# Polr3f (DNA-directed RNA polymerase III subunit RPC6) in Mus musculus [Q921X6]

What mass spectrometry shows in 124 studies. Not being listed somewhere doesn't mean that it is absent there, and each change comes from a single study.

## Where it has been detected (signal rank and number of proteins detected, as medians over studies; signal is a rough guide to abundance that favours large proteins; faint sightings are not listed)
• hepatoma cells; #2300 of 8600 (1 study)
• skin; #1900 of 5500 (2 studies, 1600 to 2200)
• immortalized macrophages; #1900 of 4900 (1 study)
• testis; #3000 of 8400 (3 studies, 2500 to 4400)
• spermatocytes; #2700 of 7000 (1 study)
• ovary; #2900 of 7900 (1 study)
• IMG microglial cells; #3100 of 7700 (2 studies, 1500 to 4700)
• BMA3.1A7 cells; #2700 of 5500 (1 study)
• somites; #3300 of 7500 (1 study)
• spermatogonia; #3000 of 5900 (2 studies, 2700 to 3300)
• forebrain excitatory neurons; #2700 of 4700 (1 study)
• immortalized bone marrow-derived macrophages; #3000 of 5700 (2 studies, 3000 to 3100)
• RAW264.7 cells; #3100 of 5700 (2 studies, 3000 to 3200)
• neuroblastoma tumor; #3800 of 8200 (2 studies, 3500 to 4000)
• microglia; #3400 of 6700 (4 studies, 2600 to 4900)
• pancreatic cancer cells; #3600 of 7100 (1 study)
• posterior presomitic mesoderm; #3700 of 7400 (1 study)
• retina; #3500 of 6800 (2 studies, 1800 to 5300)
• anterior presomitic mesoderm; #3700 of 7500 (1 study)
• J774A.1 cells; #3300 of 5900 (1 study)
• Th17 cells; #3400 of 6000 (1 study)
• intestine; #3900 of 7800 (2 studies, 2900 to 4900)
• activated B cells; #3900 of 7800 (2 studies, 3900 to 4000)
• primary myoblasts; #3500 of 6000 (1 study)
• CD8+ T cells; #3700 of 6900 (9 studies, middle half 2600 to 4600)
• pluripotent stem cells; #3800 of 7000 (1 study)
• bone marrow-derived macrophages; #3800 of 7200 (2 studies, 2200 to 5400)
• cytotoxic T cells; #3700 of 6600 (5 studies, 1200 to 4600)
• CGR8 cells; #3600 of 6000 (1 study)
• T cells; #4000 of 7400 (1 study)
• embryonic stem cells; #3600 of 6100 (13 studies, middle half 2800 to 3800)
• head; #3500 of 5800 (1 study)
• astrocytes; #3700 of 6200 (1 study)
• Neuro-2a cells; #4000 of 7200 (2 studies, 3400 to 4600)
• embryo; #3600 of 5700 (1 study)
• kidney glomerulus; #4400 of 8800 (1 study)
• CD4+ T cells; #4000 of 7100 (5 studies, 3400 to 5100)
• NIH-3T3 cells; #3900 of 6800 (1 study)
• MH22a cells; #3800 of 6300 (1 study)
• spinal cord stem cell cultures; #4200 of 7700 (1 study)
• lung adenocarcinoma cells; #3600 of 5500 (1 study)
• spleen; #4300 of 8100 (5 studies, 1700 to 4500)
• kidney; #4200 of 7700 (6 studies, 2300 to 6900)
• kidney tubules; #3900 of 6600 (1 study)
• blood progenitor cells; #4400 of 8300 (1 study)
• glomerulus; #4100 of 7400 (2 studies, 2800 to 5500)
• MEF cells; #3500 of 5100 (1 study)
• round spermatids; #4200 of 7000 (1 study)
• BV-2 cells; #3900 of 6200 (3 studies, 2200 to 4800)
• thymus; #4600 of 7900 (2 studies, 4400 to 4700)
• mast cells; #4200 of 6600 (1 study)
• cortical neurons; #4800 of 8600 (1 study)
• B cells; #4400 of 7200 (2 studies)
• glomeruli; #5200 of 9700 (1 study)
• embryonic fibroblasts; #4400 of 6900 (11 studies, middle half 3600 to 4900)
• brain; #5100 of 9200 (2 studies, 3100 to 7100)
• Hepa 1-6 cells; #4700 of 7800 (1 study)
• bone marrow; #4700 of 7600 (2 studies, 4300 to 5200)
• lung; #5200 of 9100 (3 studies, 2400 to 5900)
• muscle stem cells; #4600 of 6900 (1 study)
• C2C12 cells; #4900 of 7200 (1 study)
• Th2 cells; #4900 of 7200 (1 study)
• pancreatic islets; #5400 of 8500 (2 studies, 4800 to 6000)
• liver; #5600 of 8900 (3 studies, 2800 to 7300)
• colon; #5800 of 9400 (2 studies, 5500 to 6000)
• spinal cord macrophages; #5600 of 8400 (1 study)
• primary neurons; #6300 of 9200 (1 study)

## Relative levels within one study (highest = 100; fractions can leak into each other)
• microglia 100, BV-2 cells 36, cultured microglia 7

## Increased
• LPS + IL-4 stimulation vs naive, in primary B cells from mouse lymph nodes, activated in culture: 1.9× (n=3)
• activated vs naive, in primary B cells from mouse lymph nodes: 2.3× (n=3)
• LPS and IL-4 (24 h) vs naive, in CD19+ B cells sorted from lymph nodes of adult C57BL/6 mice: 1.5× (n=3)
• anti-IgM (40 h) vs naive, in B cells purified from lymph nodes of adult C57BL/6 mice: 1.5× (n=3)
• anti-IgM + anti-CD40 (40 h) vs naive, in B cells purified from lymph nodes of adult C57BL/6 mice: 1.9× (n=3)
• anti-IgM + anti-CD40 + IL-4 (40 h) vs naive, in B cells purified from lymph nodes of adult C57BL/6 mice: 1.6× (n=3)
• day 3 vs day 0 of reprogramming, wild-type, in mouse embryonic fibroblasts and early iPSC colonies during reprogramming with Yamanaka factors: quantified only in WT day 3 (n=3)
• Clpp knockout plus Lonp1 knockdown vs control, in immortalized mouse embryonic fibroblasts: quantified only in CLPP KO + LONP1 KD (n=3)
• Lonp1 siRNA knockdown vs non-targeting siRNA, both in Clpp knockout cells, in immortalized mouse embryonic fibroblasts: quantified only in CLPP KO + LONP1 KD (n=3)
• Lrrc58 siRNA A vs scramble siRNA, in primary hepatocytes isolated from mouse liver, cultured: 2× (n=5)
• low arginine vs normal arginine medium, both with DMSO, in mouse MBEC4 brain microvascular endothelial cells: 1.7× (n=3)
• 4F mini-oocytes (day 21) vs in vivo fully grown oocytes, in oocyte-like cells (mini-oocytes) induced in culture from mouse embryonic stem cells vs fully grown oocytes collected from ovaries of mice: 1.5× (n=3)
• 14-week-old vs 4-week-old females, in sciatic nerve of C57BL/6J mice: 3.6× (n=3)

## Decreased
• 4 weeks vs 1 week of age, in brain of C57BL/6J mice: 1.8× (n=9)
• CYLD-deficient vs wild-type, day 3 of reprogramming, in mouse embryonic fibroblasts and early iPSC colonies during reprogramming with Yamanaka factors: 1.8× (n=3)
• LPS (6 h) vs untreated, in MARCKS knockout cells, in immortalized mouse macrophages with CRISPR MARCKS knockout: 1.8× (n=3)
• LPS (24 h) vs untreated, in MARCKS knockout cells, in immortalized mouse macrophages with CRISPR MARCKS knockout: 1.8× (n=3)
• 4 weeks vs 1 week of age, in kidney of C57BL/6J mice: 1.9× (n=10)
• hepatocyte Tsc1 knockout with RagA GTP vs wild type, in livers of adult female mice after 24 h fasting: 1.4× (n=4)
• IgE and IL-4 vs untreated, in cultured primary mouse mast cells: 1.7× (n=4)
• postnatal day 5 vs day 2, in oocytes isolated from mouse ovaries: 2.9× (n=6)

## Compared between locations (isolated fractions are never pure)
• nucleus vs cytosol, in mouse neural stem cells: 1.5× lower (n=4)